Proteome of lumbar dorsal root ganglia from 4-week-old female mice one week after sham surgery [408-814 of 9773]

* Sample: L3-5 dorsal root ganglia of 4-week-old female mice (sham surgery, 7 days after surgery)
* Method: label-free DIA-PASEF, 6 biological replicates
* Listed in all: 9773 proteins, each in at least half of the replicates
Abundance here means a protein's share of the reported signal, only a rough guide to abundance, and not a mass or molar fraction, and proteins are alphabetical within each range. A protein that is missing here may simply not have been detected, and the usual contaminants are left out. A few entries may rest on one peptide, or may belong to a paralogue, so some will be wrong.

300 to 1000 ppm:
Gene	Protein
Abhd12	Lysophosphatidylserine lipase ABHD12
Acaa1a/Acaa1b	3-ketoacyl-CoA thiolase A, peroxisomal
Acly	ATP-citrate synthase
Actn4	Alpha-actinin-4
Actr3	Actin-related protein 3
Add1	Alpha-adducin
Adk	Adenosine kinase
Ahcyl1/Ahcyl2	S-adenosylhomocysteine hydrolase-like protein 1
Ahsa1	Activator of 90 kDa heat shock protein ATPase homolog 1
Ahsg	Alpha-2-HS-glycoprotein
Aimp1	Aminoacyl tRNA synthase complex-interacting multifunctional protein 1
Akr1b1	Aldo-keto reductase family 1 member B1
Aldh18a1	Delta-1-pyrroline-5-carboxylate synthase
Aldoc	Fructose-bisphosphate aldolase C
Anp32a/Anp32b	Acidic leucine-rich nuclear phosphoprotein 32 family member A
Ap1b1/Ap2b1	AP-1 complex subunit beta-1
Ap2a1/Ap2a2	AP-2 complex subunit alpha-1
Ap2m1	AP-2 complex subunit mu
Apoa1	Apolipoprotein A-I
Apod	Apolipoprotein D
Apoe	Apolipoprotein E
Arf4	ADP-ribosylation factor 4
Arl6ip1	ADP-ribosylation factor-like protein 6-interacting protein 1
Arpc1b	Actin-related protein 2/3 complex subunit 1B
Atp1a3	Sodium/potassium-transporting ATPase subunit alpha-3
Atp2a1/Atp2a2	Sarcoplasmic/endoplasmic reticulum calcium ATPase 1
Atp4a	Potassium-transporting ATPase alpha chain 1
Atp5me	ATP synthase F(0) complex subunit e, mitochondrial
Atp5mf	ATP synthase F(0) complex subunit f, mitochondrial
Atp6v1a	V-type proton ATPase catalytic subunit A
Atp6v1b1/Atp6v1b2	V-type proton ATPase subunit B, kidney isoform
Atp6v1b2	V-type proton ATPase subunit B, brain isoform
Atp6v1e1	V-type proton ATPase subunit E 1
Basp1	Brain acid soluble protein 1
Bcam	Basal cell adhesion molecule
Bcap31	B-cell receptor-associated protein 31
Bsg	Basigin
Ca2	Carbonic anhydrase 2
Cad	Multifunctional protein CAD
Cadm4	Cell adhesion molecule 4
Calu	Calumenin
Camk2d	Calcium/calmodulin-dependent protein kinase type II subunit delta
Camk2g	Calcium/calmodulin-dependent protein kinase type II subunit gamma
Cap1	Adenylyl cyclase-associated protein 1
Capns1	Calpain small subunit 1
Caprin1	Caprin-1
Cat	Catalase
Cct6b	T-complex protein 1 subunit zeta-2
Cct7	T-complex protein 1 subunit eta
Cfl2	Cofilin-2
Cisd1	CDGSH iron-sulfur domain-containing protein 1
Ckmt1	Creatine kinase U-type, mitochondrial
Col12a1	Collagen alpha-1(XII) chain
Col15a1	Collagen alpha-1(XV) chain
Col4a3	Collagen alpha-3(IV) chain
Copb2	Coatomer subunit beta'
Cox5a	Cytochrome c oxidase subunit 5A, mitochondrial
Cox5b	Cytochrome c oxidase subunit 5B, mitochondrial
Cpne6	Copine-6
Crip2	Cysteine-rich protein 2
Csk	Tyrosine-protein kinase CSK
Cyb5b	Cytochrome b5 type B
Cyc1	Cytochrome c1, heme protein, mitochondrial
Dag1	Dystroglycan 1
Dars1	Aspartate--tRNA ligase, cytoplasmic
Ddah1	N(G),N(G)-dimethylarginine dimethylaminohydrolase 1
Ddah2	Putative hydrolase DDAH2
Ddost	Dolichyl-diphosphooligosaccharide--protein glycosyltransferase 48 kDa subunit
Ddt	D-dopachrome decarboxylase
Ddx39b	Spliceosome RNA helicase Ddx39b
Ddx5	Probable ATP-dependent RNA helicase DDX5
Decr1	2,4-dienoyl-CoA reductase [(3E)-enoyl-CoA-producing], mitochondrial
Dhrs1	Dehydrogenase/reductase SDR family member 1
Dhx9	ATP-dependent RNA helicase A
Dlst	Dihydrolipoyllysine-residue succinyltransferase component of 2-oxoglutarate dehydrogenase complex, mitochondrial
Dnm1l	Dynamin-1-like protein
Dpysl5	Dihydropyrimidinase-related protein 5
Dstn	Destrin
Dync1i2	Cytoplasmic dynein 1 intermediate chain 2
Dync1li1	Cytoplasmic dynein 1 light intermediate chain 1
Ecpas	Proteasome adapter and scaffold protein ECM29
Ehd2	EH domain-containing protein 2
Eif2s1	Eukaryotic translation initiation factor 2 subunit 1
Eif3a	Eukaryotic translation initiation factor 3 subunit A
Eif3c	Eukaryotic translation initiation factor 3 subunit C
Eif3l	Eukaryotic translation initiation factor 3 subunit L
Eif4a2	Eukaryotic initiation factor 4A-II
Endod1	Endonuclease domain-containing 1 protein
Entpd2	Ectonucleoside triphosphate diphosphohydrolase 2
Epb41/Epb41l3	Protein 4.1
Epb41l3	Band 4.1-like protein 3
Erp29	Endoplasmic reticulum resident protein 29
Esd	S-formylglutathione hydrolase
Esyt1	Extended synaptotagmin-1
Etfb	Electron transfer flavoprotein subunit beta
Ewsr1	RNA-binding protein EWS
Farsb	Phenylalanine--tRNA ligase beta subunit
Fbxo2	F-box only protein 2
Fdps	Farnesyl pyrophosphate synthase
Fh	Fumarate hydratase, mitochondrial
Fkbp1a	Peptidyl-prolyl cis-trans isomerase FKBP1A
Fkbp2	Peptidyl-prolyl cis-trans isomerase FKBP2
Fkbp4	Peptidyl-prolyl cis-trans isomerase FKBP4
Flna	Filamin-A
Fmr1/Fxr1/Fxr2	Fragile X messenger ribonucleoprotein 1
Fstl1	Follistatin-related protein 1
Fth1	Ferritin heavy chain
G3bp2	Ras GTPase-activating protein-binding protein 2
Ganab	Neutral alpha-glucosidase AB
Gart	Trifunctional purine biosynthetic protein adenosine-3
Gdi2	Rab GDP dissociation inhibitor beta
Gjc3	Gap junction gamma-3 protein
Glg1	Golgi apparatus protein 1
Gls	Glutaminase kidney isoform, mitochondrial
Gnao1	Guanine nucleotide-binding protein G(o) subunit alpha
Gnaq	Guanine nucleotide-binding protein G(q) subunit alpha
Gnb2	Guanine nucleotide-binding protein G(I)/G(S)/G(T) subunit beta-2
Hacd3	Very-long-chain (3R)-3-hydroxyacyl-CoA dehydratase 3
Hadh	Hydroxyacyl-coenzyme A dehydrogenase, mitochondrial
Hdlbp	Vigilin
Hmgcs1	Hydroxymethylglutaryl-CoA synthase, cytoplasmic
Hmgcs2	Hydroxymethylglutaryl-CoA synthase, mitochondrial
Hnrnpab	Heterogeneous nuclear ribonucleoprotein A/B
Hnrnpf/Hnrnph1/Hnrnph2	Heterogeneous nuclear ribonucleoprotein F
Hnrnph2	Heterogeneous nuclear ribonucleoprotein H2
Hnrnpm	Heterogeneous nuclear ribonucleoprotein M
Hnrnpul2	Heterogeneous nuclear ribonucleoprotein U-like protein 2
Hsd17b10	3-hydroxyacyl-CoA dehydrogenase type-2
Hsd17b11	Estradiol 17-beta-dehydrogenase 11
Hsd17b12	Very-long-chain 3-oxoacyl-CoA reductase
Hspa4	Heat shock 70 kDa protein 4
Hspe1	10 kDa heat shock protein, mitochondrial
Hyou1	Hypoxia up-regulated protein 1
Iars1	Isoleucine--tRNA ligase, cytoplasmic
Idh1	Isocitrate dehydrogenase [NADP] cytoplasmic
Ilk	Scaffold protein ILK
Itga6	Integrin alpha-6
Itgb1	Integrin beta-1
Itgb4	Integrin beta-4
Kars1	Lysine--tRNA ligase
Katnal2	Katanin p60 ATPase-containing subunit A-like 2
Khdrbs1	KH domain-containing, RNA-binding, signal transduction-associated protein 1
Kiaa0513	Uncharacterized protein KIAA0513
Kif21a	Kinesin-like protein KIF21A
Kif5a/Kif5b/Kif5c	Kinesin heavy chain isoform 5A
Kif5b	Kinesin-1 heavy chain
Kpnb1	Importin subunit beta-1
Lama4	Laminin subunit alpha-4
Lamp1	Lysosome-associated membrane glycoprotein 1
Lars1	Leucine--tRNA ligase, cytoplasmic
Lgmn	Legumain
Lmnb1	Lamin-B1
Lxn	Latexin
Macf1	
Macroh2a1/Macroh2a2	Core histone macro-H2A.1
Maoa	Amine oxidase [flavin-containing] A
Map1a	Microtubule-associated protein 1A
Map4	Microtubule-associated protein 4
Mars1	Methionine--tRNA ligase, cytoplasmic
Mcpt4	Mast cell protease 4
Mlec	Malectin
Myh10/Myh9	Myosin-10
Myl12b/Myl9	Myosin regulatory light chain 12B
Napa/Napb	Alpha-soluble NSF attachment protein
NARS1	
Ncl	Nucleolin
Ndufa10	NADH dehydrogenase [ubiquinone] 1 alpha subcomplex subunit 10, mitochondrial
Ndufa12	NADH dehydrogenase [ubiquinone] 1 alpha subcomplex subunit 12
Ndufa9	NADH dehydrogenase [ubiquinone] 1 alpha subcomplex subunit 9, mitochondrial
Ndufab1	Acyl carrier protein, mitochondrial
Ndufs2	NADH dehydrogenase [ubiquinone] iron-sulfur protein 2, mitochondrial
Ndufs7	NADH dehydrogenase [ubiquinone] iron-sulfur protein 7, mitochondrial
Ndufs8	NADH dehydrogenase [ubiquinone] iron-sulfur protein 8, mitochondrial
Ndufv1	NADH dehydrogenase [ubiquinone] flavoprotein 1, mitochondrial
Nid2	Nidogen-2
Nipsnap2	Protein NipSnap homolog 2
Nono	Non-POU domain-containing octamer-binding protein
Nsf	Vesicle-fusing ATPase
Oat	Ornithine aminotransferase, mitochondrial
Pa2g4	Proliferation-associated protein 2G4
Pabpc1	Polyadenylate-binding protein 1
Pacs1	Phosphofurin acidic cluster sorting protein 1
Pafah1b1	Platelet-activating factor acetylhydrolase IB subunit beta
Pafah1b2	Platelet-activating factor acetylhydrolase IB subunit alpha2
Pcbp3	Poly(rC)-binding protein 3
Pck2	Phosphoenolpyruvate carboxykinase [GTP], mitochondrial
Pds5a	Sister chromatid cohesion protein PDS5 homolog A
Pfkl/Pfkp	ATP-dependent 6-phosphofructokinase, liver type
Pfkm	ATP-dependent 6-phosphofructokinase, muscle type
Pfkp	ATP-dependent 6-phosphofructokinase, platelet type
Pgd	6-phosphogluconate dehydrogenase, decarboxylating
Pgm1	Phosphoglucomutase-1
Pgrmc1	Membrane-associated progesterone receptor component 1
Phf24	PHD finger protein 24
Phgdh	D-3-phosphoglycerate dehydrogenase
Pklr/Pkm	Pyruvate kinase PKLR
Plp1	Myelin proteolipid protein
Ppp1ca/Ppp1cb/Ppp1cc	Serine/threonine-protein phosphatase PP1-alpha catalytic subunit
Prdx3	Thioredoxin-dependent peroxide reductase, mitochondrial
Prdx6	Peroxiredoxin-6
Prkcd	Protein kinase C delta type
Prkcsh	Glucosidase 2 subunit beta
Prxl2a	Peroxiredoxin-like 2A
Psma1	Proteasome subunit alpha type-1
Psma5	Proteasome subunit alpha type-5
Psma6	Proteasome subunit alpha type-6
Psma7	Proteasome subunit alpha type-7
Psmb1	Proteasome subunit beta type-1
Psmb4	Proteasome subunit beta type-4
Psmb6	Proteasome subunit beta type-6
Psmc3	26S proteasome regulatory subunit 6A
Psmd11	26S proteasome non-ATPase regulatory subunit 11
Ptbp1	Polypyrimidine tract-binding protein 1
Purb	Transcriptional regulator protein Pur-beta
Rab10	Ras-related protein Rab-10
Rab14	Ras-related protein Rab-14
Rab1b	Ras-related protein Rab-1B
Rab2a	Ras-related protein Rab-2A
Rab5c	Ras-related protein Rab-5C
Rab7a	Ras-related protein Rab-7a
Rac1/Rac2/Rac3	Ras-related C3 botulinum toxin substrate 1
Rala	Ras-related protein Ral-A
Rap1gds1	Rap1 GTPase-GDP dissociation stimulator 1
Rars1	Arginine--tRNA ligase, cytoplasmic
Rer1	Protein RER1
Ribc2	RIB43A-like with coiled-coils protein 2
Rpl15	Large ribosomal subunit protein eL15
Rpl18	Large ribosomal subunit protein eL18
Rpl19	Large ribosomal subunit protein eL19
Rpl35a	Large ribosomal subunit protein eL33
Rpl36	Large ribosomal subunit protein eL36
Rpl36a	Large ribosomal subunit protein eL42
Rpl38	Large ribosomal subunit protein eL38
Rps15	Small ribosomal subunit protein uS19
Rps17	Small ribosomal subunit protein eS17
Rps27l	Small ribosomal subunit protein eS27-like
Rtcb	RNA-splicing ligase RtcB homolog
Samm50	Sorting and assembly machinery component 50 homolog
Sars1	Serine--tRNA ligase, cytoplasmic
Sdha	Succinate dehydrogenase [ubiquinone] flavoprotein subunit, mitochondrial
Sdhb	Succinate dehydrogenase [ubiquinone] iron-sulfur subunit, mitochondrial
Sec22b	Vesicle-trafficking protein SEC22b
Septin9	Septin-9
Serpina1b/Serpina1d/Serpina1e	Alpha-1-antitrypsin 1-2
Serpina1d	Alpha-1-antitrypsin 1-4
Serpina3c/Serpina3f/Serpina3k/…	Serine protease inhibitor A3C
Sfpq	Splicing factor, proline- and glutamine-rich
Sfxn3	Sideroflexin-3
Slc25a11	Mitochondrial 2-oxoglutarate/malate carrier protein
Slc25a12	Electrogenic aspartate/glutamate antiporter SLC25A12, mitochondrial
Slc2a1	Solute carrier family 2, facilitated glucose transporter member 1
Snd1	Staphylococcal nuclease domain-containing protein 1
Snrpd2	Small nuclear ribonucleoprotein Sm D2
Sptb/Sptbn1	Spectrin beta chain, erythrocytic
Srrm1	Serine/arginine repetitive matrix protein 1
Srsf2	Serine/arginine-rich splicing factor 2
Srsf3	Serine/arginine-rich splicing factor 3
Ssb	Lupus La protein homolog
Ssr4	Translocon-associated protein subunit delta
Stmn1/Stmn2	Stathmin
Stxbp1	Syntaxin-binding protein 1
Sucla2	Succinate--CoA ligase [ADP-forming] subunit beta, mitochondrial
Suclg1	Succinate--CoA ligase [ADP/GDP-forming] subunit alpha, mitochondrial
Sumo2/Sumo3	Small ubiquitin-related modifier 2
Syncrip	Heterogeneous nuclear ribonucleoprotein Q
Tagln2	Transgelin-2
Tardbp	TAR DNA-binding protein 43
Tcp1	T-complex protein 1 subunit alpha
Them6	Protein THEM6
Thumpd3	tRNA (guanine(6)-N(2))-methyltransferase THUMP3
Tln1	Talin-1
Tmed2	Transmembrane emp24 domain-containing protein 2
Tmed9	Transmembrane emp24 domain-containing protein 9
Tmx2	Thioredoxin-related transmembrane protein 2
Tmx3	Protein disulfide-isomerase TMX3
Tns1/Tns2/Tns3	Tensin-1
Tomm34	Mitochondrial import receptor subunit TOM34
Tpm3	Tropomyosin alpha-3 chain
Ttr	Transthyretin
Tufm	Elongation factor Tu, mitochondrial
Ube2n	Ubiquitin-conjugating enzyme E2 N
Ube2o	(E3-independent) E2 ubiquitin-conjugating enzyme UBE2O
Ube2v1/Ube2v2	Ubiquitin-conjugating enzyme E2 variant 1
Unc45a	Protein unc-45 homolog A
Upf1	Regulator of nonsense transcripts 1
Uqcr10	Cytochrome b-c1 complex subunit 9
Uqcrfs1	Cytochrome b-c1 complex subunit Rieske, mitochondrial
Uso1	General vesicular transport factor p115
Usp5	Ubiquitin carboxyl-terminal hydrolase 5
Vapa/Vapb	Vesicle-associated membrane protein-associated protein A
Vat1	Synaptic vesicle membrane protein VAT-1 homolog
Vcl	Vinculin
Vcpip1	Deubiquitinating protein VCPIP1
Vdac3	Non-selective voltage-gated ion channel VDAC3
Vps53	Vacuolar protein sorting-associated protein 53 homolog
Wdr1	WD repeat-containing protein 1
Wdr83	WD repeat domain-containing protein 83
Xab2	Pre-mRNA-splicing factor SYF1
Yars1	Tyrosine--tRNA ligase, cytoplasmic
Ybx1	Y-box-binding protein 1
Znf423	Zinc finger protein 423

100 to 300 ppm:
Gene name	Protein name
Acadvl	Very long-chain specific acyl-CoA dehydrogenase, mitochondrial
Acot9	Acyl-coenzyme A thioesterase 9, mitochondrial
Actg2	Actin, gamma-enteric smooth muscle
Actr2	Actin-related protein 2
Afdn	Afadin
Alg2	Alpha-1,3/1,6-mannosyltransferase ALG2
Anxa7	Annexin A7
Ap2b1	AP-2 complex subunit beta
Ap2s1	AP-2 complex subunit sigma
Arcn1	Coatomer subunit delta
Arpc2	Actin-related protein 2/3 complex subunit 2
Arpc4	Actin-related protein 2/3 complex subunit 4
Asah1	Acid ceramidase
Aspa	Aspartoacylase
Atp1b3	Sodium/potassium-transporting ATPase subunit beta-3
Atp2b1/Atp2b4	Plasma membrane calcium-transporting ATPase 1
Atp5f1e	ATP synthase F(1) complex subunit epsilon, mitochondrial
Auh	Methylglutaconyl-CoA hydratase, mitochondrial
Cand1	Cullin-associated NEDD8-dissociated protein 1
Capn2	Calpain-2 catalytic subunit
Capza1	F-actin-capping protein subunit alpha-1
Capza2	F-actin-capping protein subunit alpha-2
Ccdc71	Coiled-coil domain-containing protein 71
Cdipt	CDP-diacylglycerol--inositol 3-phosphatidyltransferase
Chchd3	MICOS complex subunit Mic19
Ckap4	Cytoskeleton-associated protein 4
Ckm	Creatine kinase M-type
Clic1	Chloride intracellular channel protein 1
Cltb	Clathrin light chain B
Cmpk1	UMP-CMP kinase
Cnn3	Calponin-3
Col14a1	Collagen alpha-1(XIV) chain
Copg1/Copg2	Coatomer subunit gamma-1
Coro1a	Coronin-1A
Cotl1	Coactosin-like protein
Cox6b1	Cytochrome c oxidase subunit 6B1
Csde1	Cold shock domain-containing protein E1
Ctnnb1	Catenin beta-1
Cyb5a	Cytochrome b5
Dbn1	Drebrin
Dctn2	Dynactin subunit 2
Ddx3x	ATP-dependent RNA helicase DDX3X
Dnaja1	DnaJ homolog subfamily A member 1
Ehd1/Ehd3	EH domain-containing protein 1
Eif3e	Eukaryotic translation initiation factor 3 subunit E
Elavl4	ELAV-like protein 4
Eloc	Elongin-C
Fbln5	Fibulin-5
Flnb	Filamin-B
Ftl1	Ferritin light chain 1
Fxr1	RNA-binding protein FXR1
Fxr2	RNA-binding protein FXR2
Gars1	Glycine--tRNA ligase
Gatd3	Glutamine amidotransferase-like class 1 domain-containing protein 3, mitochondrial
Glod4	Glyoxalase domain-containing protein 4
Gstp1/Gstp2	Glutathione S-transferase P 1
Hmgb2	High mobility group protein B2
Hnrnpc	Heterogeneous nuclear ribonucleoproteins C1/C2
Hsd17b4	Peroxisomal multifunctional enzyme type 2
Idh2	Isocitrate dehydrogenase [NADP], mitochondrial
Kcnab2	Voltage-gated potassium channel subunit beta-2
Lcp1	Plastin-2
Map6	Microtubule-associated protein 6
Mapt	Microtubule-associated protein tau
Matr3	Matrin-3
Me1	NADP-dependent malic enzyme
Mrpl48	Large ribosomal subunit protein mL48
Mtco1	Cytochrome c oxidase subunit 1
Nacad	NAC-alpha domain-containing protein 1
Ndufa6	NADH dehydrogenase [ubiquinone] 1 alpha subcomplex subunit 6
Ndufb10	NADH dehydrogenase [ubiquinone] 1 beta subcomplex subunit 10
Ndufv2	NADH dehydrogenase [ubiquinone] flavoprotein 2, mitochondrial
Nherf1	Na(+)/H(+) exchange regulatory cofactor NHE-RF1
Nmt1	Glycylpeptide N-tetradecanoyltransferase 1
Nucb1	Nucleobindin-1
Plcb1	1-phosphatidylinositol 4,5-bisphosphate phosphodiesterase beta-1
Pllp	Plasmolipin
Psap	Prosaposin
Psma4	Proteasome subunit alpha type-4
Psmb8	Proteasome subunit beta type-8
Psmc1	26S proteasome regulatory subunit 4
Psmc2	26S proteasome regulatory subunit 7
Psmd14	26S proteasome non-ATPase regulatory subunit 14
Psmd3	26S proteasome non-ATPase regulatory subunit 3
Ptcd3	Small ribosomal subunit protein mS39
Ptms	Parathymosin
Qars1	Glutamine--tRNA ligase
Qdpr	Dihydropteridine reductase
Rab5b	Ras-related protein Rab-5B
Rgs7	Regulator of G-protein signaling 7
Rps6ka5	Ribosomal protein S6 kinase alpha-5
Rrbp1	Ribosome-binding protein 1
Rtn1	Reticulon-1
Scrn1	Secernin-1
Sec23a	Protein transport protein Sec23A
Sec61b	Protein transport protein Sec61 subunit beta
Serbp1	SERPINE1 mRNA-binding protein 1
Set	Protein SET
Sh3bgrl3	SH3 domain-binding glutamic acid-rich-like protein 3
Snrpe	Small nuclear ribonucleoprotein E
Sri	Sorcin
Srsf7	Serine/arginine-rich splicing factor 7
Tpp2	Tripeptidyl-peptidase 2
Tubb6	Tubulin beta-6 chain
Ube2l3	Ubiquitin-conjugating enzyme E2 L3
Wars1	Tryptophan--tRNA ligase, cytoplasmic